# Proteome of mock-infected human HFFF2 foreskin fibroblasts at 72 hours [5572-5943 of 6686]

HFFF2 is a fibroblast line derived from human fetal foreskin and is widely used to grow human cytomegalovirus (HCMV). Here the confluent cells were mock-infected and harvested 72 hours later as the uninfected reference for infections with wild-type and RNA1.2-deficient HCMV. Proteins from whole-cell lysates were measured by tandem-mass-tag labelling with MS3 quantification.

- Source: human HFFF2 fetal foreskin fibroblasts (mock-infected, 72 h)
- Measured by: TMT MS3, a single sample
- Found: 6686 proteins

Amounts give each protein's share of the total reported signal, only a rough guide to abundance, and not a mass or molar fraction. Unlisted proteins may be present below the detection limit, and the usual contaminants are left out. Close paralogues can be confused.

- BAG1 BAG family molecular chaperone regulator 1 — 16 ppm
- CEP192 Centrosomal protein of 192 kDa — 16 ppm
- TEFM Transcription elongation factor, mitochondrial — 16 ppm
- FMN1 Formin-1 — 16 ppm
- DAAM2 Disheveled-associated activator of morphogenesis 2 — 15 ppm
- ABCB6 ATP-binding cassette sub-family B member 6 — 15 ppm
- MUL1 Mitochondrial ubiquitin ligase activator of NFKB 1 — 15 ppm
- KIF21A Kinesin-like protein KIF21A — 15 ppm
- COQ3 Ubiquinone biosynthesis O-methyltransferase, mitochondrial — 15 ppm
- TRMU Mitochondrial tRNA-specific 2-thiouridylase 1 — 15 ppm
- DPY19L3 Protein C-mannosyl-transferase DPY19L3 — 15 ppm
- RFX5 DNA-binding protein RFX5 — 15 ppm
- STAMBPL1 AMSH-like protease — 15 ppm
- ZNF821 Zinc finger protein 821 — 15 ppm
- EIF4EBP1 Eukaryotic translation initiation factor 4E-binding protein 1 — 15 ppm
- DYM Dymeclin — 15 ppm
- TMEM209 Transmembrane protein 209 — 15 ppm
- NECAP1 Adaptin ear-binding coat-associated protein 1 — 15 ppm
- SDHAF2 Succinate dehydrogenase assembly factor 2, mitochondrial — 15 ppm
- FAM76B Protein FAM76B — 15 ppm
- INTS2 Integrator complex subunit 2 — 15 ppm
- BLTP2 Bridge-like lipid transfer protein family member 2 — 15 ppm
- ANGEL2 Protein angel homolog 2 — 15 ppm
- GRB10 Growth factor receptor-bound protein 10 — 15 ppm
- ABLIM3 Actin-binding LIM protein 3 — 15 ppm
- TXN2 Thioredoxin, mitochondrial — 15 ppm
- NOTCH1 Neurogenic locus notch homolog protein 1 — 15 ppm
- TRIM11 E3 ubiquitin-protein ligase TRIM11 — 15 ppm
- PMS2 Mismatch repair endonuclease PMS2 — 15 ppm
- ZHX1 Zinc fingers and homeoboxes protein 1 — 15 ppm
- CHAF1A Chromatin assembly factor 1 subunit A — 15 ppm
- ITPK1 Inositol-tetrakisphosphate 1-kinase — 15 ppm
- SENP1 Sentrin-specific protease 1 — 15 ppm
- PARD6B Partitioning defective 6 homolog beta — 15 ppm
- CIC Protein capicua homolog — 15 ppm
- RMND5A E3 ubiquitin-protein transferase RMND5A — 15 ppm
- SPAG1 Sperm-associated antigen 1 — 15 ppm
- PDCL Phosducin-like protein — 15 ppm
- IFFO1 Non-homologous end joining factor IFFO1 — 15 ppm
- C8orf33 UPF0488 protein C8orf33 — 15 ppm
- NMNAT1 Nicotinamide/nicotinic acid mononucleotide adenylyltransferase 1 — 15 ppm
- TRPS1 Zinc finger transcription factor Trps1 — 15 ppm
- KIF23 Kinesin-like protein KIF23 — 15 ppm
- STARD10 START domain-containing protein 10 — 15 ppm
- TSC22D3 TSC22 domain family protein 3 — 15 ppm
- BRI3BP BRI3-binding protein — 15 ppm
- ROMO1 Reactive oxygen species modulator 1 — 15 ppm
- NDRG4 Protein NDRG4 — 15 ppm
- PAAT ATPase PAAT — 15 ppm
- SERF2 Small EDRK-rich factor 2 — 15 ppm
- RAD1 Cell cycle checkpoint protein RAD1 — 15 ppm
- VPS72 Vacuolar protein sorting-associated protein 72 homolog — 15 ppm
- TIMM8A Mitochondrial import inner membrane translocase subunit Tim8 A — 15 ppm
- PAM Peptidyl-glycine alpha-amidating monooxygenase — 15 ppm
- POLR1F DNA-directed RNA polymerase I subunit RPA43 — 15 ppm
- SLC9A6 Sodium/hydrogen exchanger 6 — 15 ppm
- SENP3 Sentrin-specific protease 3 — 15 ppm
- SLC43A2 Large neutral amino acids transporter small subunit 4 — 15 ppm
- TOPBP1 DNA topoisomerase 2-binding protein 1 — 15 ppm
- KMT2C Histone-lysine N-methyltransferase 2C — 15 ppm
- QTRT2 Queuine tRNA-ribosyltransferase accessory subunit 2 — 15 ppm
- ARL10 ADP-ribosylation factor-like protein 10 — 15 ppm
- STX17 Syntaxin-17 — 15 ppm
- AHR Aryl hydrocarbon receptor — 15 ppm
- WDR62 WD repeat-containing protein 62 — 15 ppm
- PLS1 Plastin-1 — 15 ppm
- SLC35G2 Solute carrier family 35 member G2 — 15 ppm
- UXS1 UDP-glucuronic acid decarboxylase 1 — 15 ppm
- SCAND3 SCAN domain-containing protein 3 — 15 ppm
- CSNK1G2 Casein kinase I isoform gamma-2 — 15 ppm
- ZGPAT Zinc finger CCCH-type with G patch domain-containing protein — 15 ppm
- BMPR2 Bone morphogenetic protein receptor type-2 — 15 ppm
- MRGBP MRG/MORF4L-binding protein — 15 ppm
- ATP9B Probable phospholipid-transporting ATPase IIB — 15 ppm
- ABHD17B Alpha/beta hydrolase domain-containing protein 17B — 15 ppm
- DNAH5 Dynein axonemal heavy chain 5 — 15 ppm
- UVRAG UV radiation resistance-associated gene protein — 15 ppm
- KDELR3 ER lumen protein-retaining receptor 3 — 14 ppm
- PLA2G15 Lysosomal phospholipase A and acyltransferase — 14 ppm
- UFSP2 Ufm1-specific protease 2 — 14 ppm
- MAN2C1 Alpha-mannosidase 2C1 — 14 ppm
- QPCTL Glutaminyl-peptide cyclotransferase-like protein — 14 ppm
- COX7A2 Cytochrome c oxidase subunit 7A2, mitochondrial — 14 ppm
- PKIG cAMP-dependent protein kinase inhibitor gamma — 14 ppm
- MED18 Mediator of RNA polymerase II transcription subunit 18 — 14 ppm
- PARP2 Poly [ADP-ribose] polymerase 2 — 14 ppm
- TP53RK EKC/KEOPS complex subunit TP53RK — 14 ppm
- SERINC1 Serine incorporator 1 — 14 ppm
- SPRY4 Protein sprouty homolog 4 — 14 ppm
- WDR89 WD repeat-containing protein 89 — 14 ppm
- IFRD2 Interferon-related developmental regulator 2 — 14 ppm
- NKAP NF-kappa-B-activating protein — 14 ppm
- ARFRP1 ADP-ribosylation factor-related protein 1 — 14 ppm
- RIC1 Guanine nucleotide exchange factor subunit RIC1 — 14 ppm
- SIPA1L3 Signal-induced proliferation-associated 1-like protein 3 — 14 ppm
- MLLT3 Protein AF-9 — 14 ppm
- LSM3 U6 snRNA-associated Sm-like protein LSm3 — 14 ppm
- MAPK12 Mitogen-activated protein kinase 12 — 14 ppm
- VPS13B Intermembrane lipid transfer protein VPS13B — 14 ppm
- NFIL3 Nuclear factor interleukin-3-regulated protein — 14 ppm
- EIPR1 EARP and GARP complex-interacting protein 1 — 14 ppm
- ASF1A Histone chaperone ASF1A — 14 ppm
- BANP Protein BANP — 14 ppm
- CDYL Chromodomain Y-like protein — 14 ppm
- ASB6 Ankyrin repeat and SOCS box protein 6 — 14 ppm
- NCOA4 Nuclear receptor coactivator 4 — 14 ppm
- MTRES1 Mitochondrial transcription rescue factor 1 — 14 ppm
- GTF2H2 General transcription factor IIH subunit 2 — 14 ppm
- TRMT61A tRNA (adenine(58)-N(1))-methyltransferase catalytic subunit TRMT61A — 14 ppm
- TSPAN13 Tetraspanin-13 — 14 ppm
- SNX21 Sorting nexin-21 — 14 ppm
- DAAM1 Disheveled-associated activator of morphogenesis 1 — 14 ppm
- COQ6 Ubiquinone biosynthesis monooxygenase COQ6, mitochondrial — 14 ppm
- NDUFA11 NADH dehydrogenase [ubiquinone] 1 alpha subcomplex subunit 11 — 14 ppm
- ADCY6 Adenylate cyclase type 6 — 14 ppm
- TARS2 Threonine--tRNA ligase, mitochondrial — 14 ppm
- FAM20B Glycosaminoglycan xylosylkinase — 14 ppm
- SCAP Sterol regulatory element-binding protein cleavage-activating protein — 14 ppm
- TCAF2 TRPM8 channel-associated factor 2 — 14 ppm
- PUS7L Pseudouridylate synthase PUS7L — 14 ppm
- BMAL1 Basic helix-loop-helix ARNT-like protein 1 — 14 ppm
- FNIP1 Folliculin-interacting protein 1 — 14 ppm
- HDHD3 Haloacid dehalogenase-like hydrolase domain-containing protein 3 — 14 ppm
- RTN4IP1 NAD(P)H oxidoreductase RTN4IP1, mitochondrial — 14 ppm
- TRERF1 Transcriptional-regulating factor 1 — 14 ppm
- PTGS2 Prostaglandin G/H synthase 2 — 14 ppm
- PTCD1 Pentatricopeptide repeat-containing protein 1, mitochondrial — 14 ppm
- DHX33 ATP-dependent RNA helicase DHX33 — 14 ppm
- GID4 Glucose-induced degradation protein 4 homolog — 14 ppm
- SAYSD1 SAYSvFN domain-containing protein 1 — 14 ppm
- FAR2 Fatty acyl-CoA reductase 2 — 14 ppm
- CEP85 Centrosomal protein of 85 kDa — 14 ppm
- FAM169A Soluble lamin-associated protein of 75 kDa — 14 ppm
- SLC6A9 Sodium- and chloride-dependent glycine transporter 1 — 14 ppm
- FAM219A Protein FAM219A — 14 ppm
- AUP1 Lipid droplet-regulating VLDL assembly factor AUP1 — 14 ppm
- HSF1 Heat shock factor protein 1 — 14 ppm
- SHB SH2 domain-containing adapter protein B — 14 ppm
- MAD2L1 Mitotic spindle assembly checkpoint protein MAD2A — 14 ppm
- APBB2 Amyloid beta precursor protein binding family B member 2 — 14 ppm
- PHF8 Histone lysine demethylase PHF8 — 14 ppm
- ATXN3 Ataxin-3 — 14 ppm
- MTERF3 Transcription termination factor 3, mitochondrial — 14 ppm
- TMEM65 Transmembrane protein 65 — 14 ppm
- TSPAN6 Tetraspanin-6 — 14 ppm
- GATC Glutamyl-tRNA(Gln) amidotransferase subunit C, mitochondrial — 14 ppm
- UXT Protein UXT — 14 ppm
- RALGAPB Ral GTPase-activating protein subunit beta — 14 ppm
- CACUL1 CDK2-associated and cullin domain-containing protein 1 — 14 ppm
- CHEK1 Serine/threonine-protein kinase Chk1 — 14 ppm
- CHKB Choline/ethanolamine kinase — 14 ppm
- ACAD8 Isobutyryl-CoA dehydrogenase, mitochondrial — 14 ppm
- FHIP1B FHF complex subunit HOOK-interacting protein 1B — 14 ppm
- BCKDK Branched-chain alpha-ketoacid dehydrogenase kinase — 14 ppm
- ATG101 Autophagy-related protein 101 — 14 ppm
- DNAL1 Dynein axonemal light chain 1 — 14 ppm
- WBP4 WW domain-binding protein 4 — 14 ppm
- DNAJB5 DnaJ homolog subfamily B member 5 — 14 ppm
- HAUS4 HAUS augmin-like complex subunit 4 — 14 ppm
- TK2 Thymidine kinase 2, mitochondrial — 14 ppm
- GPR176 G-protein coupled receptor 176 — 14 ppm
- PDXP Chronophin — 14 ppm
- DPH1 2-(3-amino-3-carboxypropyl)histidine synthase subunit 1 — 14 ppm
- POLR3E DNA-directed RNA polymerase III subunit RPC5 — 14 ppm
- CBX4 E3 SUMO-protein ligase CBX4 — 14 ppm
- PLA2R1 Secretory phospholipase A2 receptor — 14 ppm
- MLPH Melanophilin — 14 ppm
- RWDD2B RWD domain-containing protein 2B — 14 ppm
- NPR1 Atrial natriuretic peptide receptor 1 — 14 ppm
- MTMR14 Phosphatidylinositol-3,5-bisphosphate 3-phosphatase MTMR14 — 14 ppm
- CCNH Cyclin-H — 14 ppm
- CLU Clusterin — 13 ppm
- RASSF2 Ras association domain-containing protein 2 — 13 ppm
- PTS 6-pyruvoyl tetrahydrobiopterin synthase — 13 ppm
- CLUAP1 Clusterin-associated protein 1 — 13 ppm
- PSMB9 Proteasome subunit beta type-9 — 13 ppm
- HDDC2 5'-deoxynucleotidase HDDC2 — 13 ppm
- MRPL22 Large ribosomal subunit protein uL22m — 13 ppm
- HERPUD1 Homocysteine-responsive endoplasmic reticulum-resident ubiquitin-like domain member 1 protein — 13 ppm
- MTFR1 Mitochondrial fission regulator 1 — 13 ppm
- C2CD2L Phospholipid transfer protein C2CD2L — 13 ppm
- NOS1AP Carboxyl-terminal PDZ ligand of neuronal nitric oxide synthase protein — 13 ppm
- TOMM20 Mitochondrial import receptor subunit TOM20 homolog — 13 ppm
- TBP TATA-box-binding protein — 13 ppm
- UIMC1 BRCA1-A complex subunit RAP80 — 13 ppm
- LTBP4 Latent-transforming growth factor beta-binding protein 4 — 13 ppm
- TTC39B Tetratricopeptide repeat protein 39B — 13 ppm
- CAMKK2 Calcium/calmodulin-dependent protein kinase kinase 2 — 13 ppm
- C19orf25 UPF0449 protein C19orf25 — 13 ppm
- RCBTB1 RCC1 and BTB domain-containing protein 1 — 13 ppm
- TERF1 Telomeric repeat-binding factor 1 — 13 ppm
- NUS1 Dehydrodolichyl diphosphate synthase complex subunit NUS1 — 13 ppm
- SNRPE Small nuclear ribonucleoprotein E — 13 ppm
- USP30 Ubiquitin carboxyl-terminal hydrolase 30 — 13 ppm
- ABCD4 Lysosomal cobalamin transporter ABCD4 — 13 ppm
- RAPGEF2 Rap guanine nucleotide exchange factor 2 — 13 ppm
- MGAT5 Alpha-1,6-mannosylglycoprotein 6-beta-N-acetylglucosaminyltransferase A — 13 ppm
- ATP6V0A2 V-type proton ATPase 116 kDa subunit a 2 — 13 ppm
- YRDC Threonylcarbamoyl-AMP synthase — 13 ppm
- TIMM10B Mitochondrial import inner membrane translocase subunit Tim10 B — 13 ppm
- RAD17 Cell cycle checkpoint protein RAD17 — 13 ppm
- ABAT 4-aminobutyrate aminotransferase, mitochondrial — 13 ppm
- TTI2 TELO2-interacting protein 2 — 13 ppm
- FRS2 Fibroblast growth factor receptor substrate 2 — 13 ppm
- KDM5A Lysine-specific demethylase 5A — 13 ppm
- RBMXL1 RNA binding motif protein, X-linked-like-1 — 13 ppm
- FBRS Probable fibrosin-1 — 13 ppm
- CRY2 Cryptochrome-2 — 13 ppm
- ZNF280C Zinc finger protein 280C — 13 ppm
- TGFBR3 Transforming growth factor beta receptor type 3 — 13 ppm
- STRIP2 Striatin-interacting protein 2 — 13 ppm
- PDCD2 Programmed cell death protein 2 — 13 ppm
- PRPH Peripherin — 13 ppm
- CSNK1A1 Casein kinase I isoform alpha — 13 ppm
- GNAI1 Guanine nucleotide-binding protein G(i) subunit alpha-1 — 13 ppm
- OBI1 ORC ubiquitin ligase 1 — 13 ppm
- NFATC1 Nuclear factor of activated T-cells, cytoplasmic 1 — 13 ppm
- ATP5F1E ATP synthase F(1) complex subunit epsilon, mitochondrial — 13 ppm
- GRK2 Beta-adrenergic receptor kinase 1 — 13 ppm
- CHFR E3 ubiquitin-protein ligase CHFR — 13 ppm
- DENND2A DENN domain-containing protein 2A — 13 ppm
- KATNA1 Katanin p60 ATPase-containing subunit A1 — 13 ppm
- DCTPP1 dCTP pyrophosphatase 1 — 13 ppm
- PIGU GPI-anchor transamidase component PIGU — 13 ppm
- VPS54 Vacuolar protein sorting-associated protein 54 — 13 ppm
- CPEB4 Cytoplasmic polyadenylation element-binding protein 4 — 13 ppm
- RNF2 E3 ubiquitin-protein ligase RING2 — 13 ppm
- MMTAG2 Multiple myeloma tumor-associated protein 2 — 13 ppm
- CWF19L2 CWF19-like protein 2 — 13 ppm
- ELL2 RNA polymerase II elongation factor ELL2 — 13 ppm
- TAPT1 Transmembrane anterior posterior transformation protein 1 homolog — 13 ppm
- ADISSP Adipose-secreted signaling protein — 13 ppm
- SH2B1 SH2B adapter protein 1 — 13 ppm
- PHF10 PHD finger protein 10 — 13 ppm
- USP33 Ubiquitin carboxyl-terminal hydrolase 33 — 13 ppm
- LZTR1 Leucine-zipper-like transcriptional regulator 1 — 13 ppm
- CMTM6 CKLF-like MARVEL transmembrane domain-containing protein 6 — 12 ppm
- PIGA Phosphatidylinositol N-acetylglucosaminyltransferase subunit A — 12 ppm
- EZH1 Histone-lysine N-methyltransferase EZH1 — 12 ppm
- TNFRSF10B Tumor necrosis factor receptor superfamily member 10B — 12 ppm
- FHAD1 Forkhead-associated domain-containing protein 1 — 12 ppm
- CYTH1 Cytohesin-1 — 12 ppm
- PSMG3 Proteasome assembly chaperone 3 — 12 ppm
- BORCS6 BLOC-1-related complex subunit 6 — 12 ppm
- NDUFAF5 Arginine-hydroxylase NDUFAF5, mitochondrial — 12 ppm
- AK4 Adenylate kinase 4, mitochondrial — 12 ppm
- RREB1 Ras-responsive element-binding protein 1 — 12 ppm
- PFDN4 Prefoldin subunit 4 — 12 ppm
- BCL9 B-cell CLL/lymphoma 9 protein — 12 ppm
- NUFIP1 FMR1-interacting protein NUFIP1 — 12 ppm
- NRF1 Nuclear respiratory factor 1 — 12 ppm
- SERPINF1 Pigment epithelium-derived factor — 12 ppm
- ROR1 Inactive tyrosine-protein kinase transmembrane receptor ROR1 — 12 ppm
- FURIN Furin — 12 ppm
- BBS7 BBSome complex member BBS7 — 12 ppm
- HDAC3 Histone deacetylase 3 — 12 ppm
- CFAP36 Cilia- and flagella-associated protein 36 — 12 ppm
- AIFM2 Ferroptosis suppressor protein 1 — 12 ppm
- CLMP CXADR-like membrane protein — 12 ppm
- TRPV4 Transient receptor potential cation channel subfamily V member 4 — 12 ppm
- LRWD1 Leucine-rich repeat and WD repeat-containing protein 1 — 12 ppm
- MCUR1 Mitochondrial calcium uniporter regulator 1 — 12 ppm
- NOPCHAP1 NOP protein chaperone 1 — 12 ppm
- PRMT7 Protein arginine N-methyltransferase 7 — 12 ppm
- COA1 Cytochrome c oxidase assembly factor 1 homolog — 12 ppm
- ST3GAL4 CMP-N-acetylneuraminate-beta-galactosamide-alpha-2,3-sialyltransferase 4 — 12 ppm
- SDCCAG8 Serologically defined colon cancer antigen 8 — 12 ppm
- MAST3 Microtubule-associated serine/threonine-protein kinase 3 — 12 ppm
- HDHD5 Haloacid dehalogenase-like hydrolase domain-containing 5 — 12 ppm
- KATNAL1 Katanin p60 ATPase-containing subunit A-like 1 — 12 ppm
- AK6 Adenylate kinase isoenzyme 6 — 12 ppm
- RGS19 Regulator of G-protein signaling 19 — 12 ppm
- AGTPBP1 Cytosolic carboxypeptidase 1 — 12 ppm
- B4GALT7 Beta-1,4-galactosyltransferase 7 — 12 ppm
- DGKZ Diacylglycerol kinase zeta — 12 ppm
- ZNF143 Zinc finger protein 143 — 12 ppm
- INTS12 Integrator complex subunit 12 — 12 ppm
- DDHD2 Triacylglycerol hydrolase DDHD2 — 12 ppm
- FPGS Folylpolyglutamate synthase, mitochondrial — 12 ppm
- GINS3 DNA replication complex GINS protein PSF3 — 12 ppm
- ADAP1 Arf-GAP with dual PH domain-containing protein 1 — 12 ppm
- GTPBP10 GTP-binding protein 10 — 12 ppm
- ZNF131 Zinc finger protein 131 — 12 ppm
- TTK Dual specificity protein kinase TTK — 12 ppm
- DHX32 Putative pre-mRNA-splicing factor ATP-dependent RNA helicase DHX32 — 12 ppm
- TCEAL9 Transcription elongation factor A protein-like 9 — 12 ppm
- VEGFC Vascular endothelial growth factor C — 12 ppm
- NFKBIB NF-kappa-B inhibitor beta — 12 ppm
- PIP4P1 Type 1 phosphatidylinositol 4,5-bisphosphate 4-phosphatase — 12 ppm
- MEX3A RNA-binding protein MEX3A — 12 ppm
- FANCD2 Fanconi anemia group D2 protein — 12 ppm
- SLC25A44 Solute carrier family 25 member 44 — 12 ppm
- MAPKAPK3 MAP kinase-activated protein kinase 3 — 12 ppm
- AGO1 Protein argonaute-1 — 12 ppm
- SNX29 Sorting nexin-29 — 12 ppm
- GCFC2 Intron Large complex component GCFC2 — 12 ppm
- TAGLN3 Transgelin-3 — 12 ppm
- ERICH5 Glutamate-rich protein 5 — 12 ppm
- BLTP3A Bridge-like lipid transfer protein family member 3A — 12 ppm
- MIER3 Mesoderm induction early response protein 3 — 12 ppm
- BRAT1 Integrator complex assembly factor BRAT1 — 12 ppm
- RERE Arginine-glutamic acid dipeptide repeats protein — 12 ppm
- EDRF1 Erythroid differentiation-related factor 1 — 12 ppm
- ZHX3 Zinc fingers and homeoboxes protein 3 — 12 ppm
- FEZ2 Fasciculation and elongation protein zeta-2 — 12 ppm
- POLE DNA polymerase epsilon catalytic subunit A — 12 ppm
- TMEM143 Transmembrane protein 143 — 12 ppm
- ATPAF1 ATP synthase mitochondrial F1 complex assembly factor 1 — 12 ppm
- ZDHHC17 Palmitoyltransferase ZDHHC17 — 12 ppm
- AP3S2 AP-3 complex subunit sigma-2 — 12 ppm
- NSMCE1 Non-structural maintenance of chromosomes element 1 homolog — 12 ppm
- MMAA Methylmalonic aciduria type A protein, mitochondrial — 12 ppm
- HACL1 2-hydroxyacyl-CoA lyase 1 — 12 ppm
- DMXL1 DmX-like protein 1 — 12 ppm
- PGS1 CDP-diacylglycerol--glycerol-3-phosphate 3-phosphatidyltransferase, mitochondrial — 12 ppm
- CUSTOS Protein CUSTOS — 12 ppm
- GEMIN6 Gem-associated protein 6 — 12 ppm
- SLC8A1 Sodium/calcium exchanger 1 — 12 ppm
- ANOS1 Anosmin-1 — 12 ppm
- TSC22D2 TSC22 domain family protein 2 — 12 ppm
- FBXO2 F-box only protein 2 — 12 ppm
- COL5A3 Collagen alpha-3(V) chain — 12 ppm
- NAT1 Arylamine N-acetyltransferase 1 — 12 ppm
- NCOA2 Nuclear receptor coactivator 2 — 12 ppm
- TYMS Thymidylate synthase — 12 ppm
- SREBF2 Sterol regulatory element-binding protein 2 — 12 ppm
- TTC19 Tetratricopeptide repeat protein 19, mitochondrial — 12 ppm
- ACYP1 Acylphosphatase-1 — 12 ppm
- GNAI3 Guanine nucleotide-binding protein G(i) subunit alpha-3 — 12 ppm
- CCNL2 Cyclin-L2 — 12 ppm
- CRABP1 Cellular retinoic acid-binding protein 1 — 12 ppm
- AUH Methylglutaconyl-CoA hydratase, mitochondrial — 12 ppm
- APOBEC3G DNA dC->dU-editing enzyme APOBEC-3G — 12 ppm
- ACVR1 Activin receptor type-1 — 12 ppm
- POMGNT2 Protein O-linked-mannose beta-1,4-N-acetylglucosaminyltransferase 2 — 12 ppm
- LY6E Lymphocyte antigen 6E — 11 ppm
- DMPK Myotonin-protein kinase — 11 ppm
- ZKSCAN1 Zinc finger protein with KRAB and SCAN domains 1 — 11 ppm
- FBXW8 F-box/WD repeat-containing protein 8 — 11 ppm
- SGIP1 SH3-containing GRB2-like protein 3-interacting protein 1 — 11 ppm
- TAF2 Transcription initiation factor TFIID subunit 2 — 11 ppm
- AFG1L AFG1-like ATPase — 11 ppm
- ARL6 ADP-ribosylation factor-like protein 6 — 11 ppm
- SNIP1 Smad nuclear-interacting protein 1 — 11 ppm
- CCP110 Centriolar coiled-coil protein of 110 kDa — 11 ppm
- EFHC2 EF-hand domain-containing family member C2 — 11 ppm
- FST Follistatin — 11 ppm
- CDR2 Cerebellar degeneration-related protein 2 — 11 ppm
- FBXO21 F-box only protein 21 — 11 ppm
- NSMCE2 E3 SUMO-protein ligase NSE2 — 11 ppm
- C1orf122 Uncharacterized protein C1orf122 — 11 ppm
- GET4 Golgi to ER traffic protein 4 homolog — 11 ppm
- ST3GAL1 CMP-N-acetylneuraminate-beta-galactosamide-alpha-2,3-sialyltransferase 1 — 11 ppm
- TSR3 18S rRNA aminocarboxypropyltransferase — 11 ppm
- DSTYK Dual serine/threonine and tyrosine protein kinase — 11 ppm
- NPHP3 Nephrocystin-3 — 11 ppm
- NOL4L Nucleolar protein 4-like — 11 ppm
- PLCB1 1-phosphatidylinositol 4,5-bisphosphate phosphodiesterase beta-1 — 11 ppm
- CHCHD4 Mitochondrial intermembrane space import and assembly protein 40 — 11 ppm
- NOL12 Nucleolar protein 12 — 11 ppm
- STX6 Syntaxin-6 — 11 ppm
- PFKFB4 6-phosphofructo-2-kinase/fructose-2,6-bisphosphatase 4 — 11 ppm
- RAB30 Ras-related protein Rab-30 — 11 ppm
- PTBP2 Polypyrimidine tract-binding protein 2 — 11 ppm
- PRUNE1 Exopolyphosphatase PRUNE1 — 11 ppm
- TUBGCP6 Gamma-tubulin complex component 6 — 11 ppm
- MFAP2 Microfibrillar-associated protein 2 — 11 ppm
- IFT20 Intraflagellar transport protein 20 homolog — 11 ppm
- NGDN Neuroguidin — 11 ppm
- C6orf47 Uncharacterized protein C6orf47 — 11 ppm
- CIZ1 Cip1-interacting zinc finger protein — 11 ppm
- ANP32E Acidic leucine-rich nuclear phosphoprotein 32 family member E — 11 ppm